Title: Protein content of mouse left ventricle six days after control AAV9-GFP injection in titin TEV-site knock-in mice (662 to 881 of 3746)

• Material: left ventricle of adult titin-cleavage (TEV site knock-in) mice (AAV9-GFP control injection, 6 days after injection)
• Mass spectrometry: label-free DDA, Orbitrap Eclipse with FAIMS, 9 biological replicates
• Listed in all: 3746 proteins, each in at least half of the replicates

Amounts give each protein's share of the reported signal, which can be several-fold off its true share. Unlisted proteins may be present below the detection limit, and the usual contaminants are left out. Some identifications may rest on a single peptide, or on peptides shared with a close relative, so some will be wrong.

662. Tmem126a [58 ppm]
663. Hrg [58 ppm]
664. Rplp2 [58 ppm]
665. Col4a1 [58 ppm]
666. Ube2n [58 ppm]
667. Fxr1 [58 ppm]
668. Cpox [58 ppm]
669. Copb1 [58 ppm]
670. Ncam1 [58 ppm]
671. Cavin1 [58 ppm]
672. Kpna4 [57 ppm]
673. Aldh5a1 [57 ppm]
674. Sqor [57 ppm]
675. Mylk3 [57 ppm]
676. Farp1 [57 ppm]
677. Acp6 [57 ppm]
678. Abcb8 [57 ppm]
679. Eml2 [57 ppm]
680. Uchl1 [57 ppm]
681. Fasn [57 ppm]
682. Lypla1 [57 ppm]
683. Anxa1 [56 ppm]
684. Flot2 [56 ppm]
685. Hspb2 [56 ppm]
686. Gc [56 ppm]
687. Edc3 [56 ppm]
688. Alad [56 ppm]
689. Slc25a20 [56 ppm]
690. Actr3 [56 ppm]
691. Atp5mg [56 ppm]
692. Ace [55 ppm]
693. Gk [55 ppm]
694. Hnrnph1 [55 ppm]
695. Ank1 [55 ppm]
696. Synpo [55 ppm]
697. Hnrnpl [55 ppm]
698. Agpat2 [55 ppm]
699. Cox8b [54 ppm]
700. Bphl [54 ppm]
701. Nras [54 ppm]
702. Slmap [54 ppm]
703. Rps2 [54 ppm]
704. Psmc6 [54 ppm]
705. Pfkl [54 ppm]
706. Serhl [54 ppm]
707. Gspt1 [54 ppm]
708. Bsg [54 ppm]
709. Col15a1 [54 ppm]
710. Nexn [53 ppm]
711. Sgca [53 ppm]
712. Iqgap1 [53 ppm]
713. Ppp1r7 [53 ppm]
714. Cct3 [53 ppm]
715. Anpep [53 ppm]
716. Hdgf [53 ppm]
717. Cops3 [53 ppm]
718. Timm44 [53 ppm]
719. Timm50 [53 ppm]
720. Myh10 [53 ppm]
721. Adck1 [53 ppm]
722. Ca1 [53 ppm]
723. Fga [52 ppm]
724. Ola1 [52 ppm]
725. Atp1a2 [52 ppm]
726. Caprin1 [52 ppm]
727. Isg15 [52 ppm]
728. Cct7 [52 ppm]
729. Xpnpep1 [52 ppm]
730. Iars1 [52 ppm]
731. Hnrnpk [51 ppm]
732. Nudt7 [51 ppm]
733. Tbc1d20 [51 ppm]
734. Akr7a2 [51 ppm]
735. Pum2 [51 ppm]
736. Qdpr [51 ppm]
737. Ccdc141 [50 ppm]
738. Endog [50 ppm]
739. Bcs1l [50 ppm]
740. Nup107 [50 ppm]
741. Dtna [50 ppm]
742. Shmt2 [50 ppm]
743. Hsd17b8 [50 ppm]
744. Nedd4 [50 ppm]
745. Psma2 [49 ppm]
746. Acot9 [49 ppm]
747. Tmem143 [49 ppm]
748. Pea15 [49 ppm]
749. Capza1 [49 ppm]
750. L2hgdh [49 ppm]
751. Ctnnb1 [49 ppm]
752. F2 [49 ppm]
753. Fxn [49 ppm]
754. Ap2a2 [49 ppm]
755. Stat3 [48 ppm]
756. Myo18a [48 ppm]
757. Cct4 [48 ppm]
758. Psmb3 [48 ppm]
759. Nlrx1 [48 ppm]
760. Dnm2 [48 ppm]
761. Stom [48 ppm]
762. Afg1l [48 ppm]
763. Ywhah [48 ppm]
764. Csnk2a1 [48 ppm]
765. Cap2 [48 ppm]
766. Atic [47 ppm]
767. Tomm70 [47 ppm]
768. Map3k20 [47 ppm]
769. Tom1 [47 ppm]
770. Otub1 [47 ppm]
771. Bgn [47 ppm]
772. Mgll [47 ppm]
773. Fn1 [47 ppm]
774. Ppa1 [46 ppm]
775. Ipo7 [46 ppm]
776. Xirp2 [46 ppm]
777. Dpep1 [46 ppm]
778. Rpn2 [46 ppm]
779. Gnb1 [46 ppm]
780. Echdc3 [46 ppm]
781. Cacna2d1 [45 ppm]
782. Vapb [45 ppm]
783. Psme1 [45 ppm]
784. Arpc2 [45 ppm]
785. Kyat3 [45 ppm]
786. Memo1 [44 ppm]
787. Dhrs11 [44 ppm]
788. Pdpr [44 ppm]
789. Anxa3 [44 ppm]
790. Lypla2 [44 ppm]
791. Nid2 [44 ppm]
792. Mlf2 [44 ppm]
793. Nap1l4 [44 ppm]
794. Dctn1 [44 ppm]
795. Hsd17b4 [44 ppm]
796. Mfn1 [44 ppm]
797. Nqo1 [43 ppm]
798. Sccpdh [43 ppm]
799. Tmpo [43 ppm]
800. Ecpas [43 ppm]
801. Arhgdib [43 ppm]
802. Eif3b [43 ppm]
803. Ptgr3 [43 ppm]
804. Mapre2 [43 ppm]
805. Krt7 [43 ppm]
806. Myh14 [43 ppm]
807. Ide [43 ppm]
808. Lims1 [43 ppm]
809. Acad8 [43 ppm]
810. Pls3 [42 ppm]
811. Postn [42 ppm]
812. Itih2 [42 ppm]
813. Rtn2 [42 ppm]
814. Rpl22 [42 ppm]
815. Tmed10 [42 ppm]
816. Coro1c [42 ppm]
817. Hspa12b [42 ppm]
818. Pfkp [42 ppm]
819. Aspn [42 ppm]
820. Ganab [41 ppm]
821. Acacb [41 ppm]
822. Slc8a1 [41 ppm]
823. Popdc1 [41 ppm]
824. Anxa7 [41 ppm]
825. Apool [40 ppm]
826. Mrrf [40 ppm]
827. Ddost [40 ppm]
828. Septin2 [40 ppm]
829. Actr1b [40 ppm]
830. Cav3 [40 ppm]
831. Pabpc1 [40 ppm]
832. Pmpcb [40 ppm]
833. Abcb7 [40 ppm]
834. Ap2b1 [40 ppm]
835. Hspa1a [39 ppm]
836. Fkbp4 [39 ppm]
837. Psmb1 [39 ppm]
838. Clpb [39 ppm]
839. Qars1 [39 ppm]
840. Ssbp1 [39 ppm]
841. Cfd [39 ppm]
842. Dnpep [39 ppm]
843. Smg9 [39 ppm]
844. Rdx [39 ppm]
845. St13 [39 ppm]
846. Abracl [39 ppm]
847. Sdhd [39 ppm]
848. Cds2 [39 ppm]
849. Dcn [39 ppm]
850. Dhrs7c [38 ppm]
851. Slc25a22 [38 ppm]
852. Ddb1 [38 ppm]
853. Ighg3 [38 ppm]
854. Atp5me [38 ppm]
855. Bckdk [38 ppm]
856. Btf3 [38 ppm]
857. Klhl41 [38 ppm]
858. Pura [38 ppm]
859. Gpd1l [38 ppm]
860. Tbrg4 [38 ppm]
861. Aimp1 [38 ppm]
862. QNG1 [38 ppm]
863. Rap1a [37 ppm]
864. Speg [37 ppm]
865. Plin3 [37 ppm]
866. Ran [37 ppm]
867. Psmd3 [37 ppm]
868. Tango2 [37 ppm]
869. Rab11b [37 ppm]
870. Dhdh [37 ppm]
871. Cmpk1 [37 ppm]
872. Tuba3a [37 ppm]
873. Hdlbp [37 ppm]
874. Eif3g [37 ppm]
875. Pdhx [37 ppm]
876. Cmbl [36 ppm]
877. Cluh [36 ppm]
878. Gpc1 [36 ppm]
879. Pdp1 [36 ppm]
880. Psma7 [36 ppm]
881. Eif3f [36 ppm]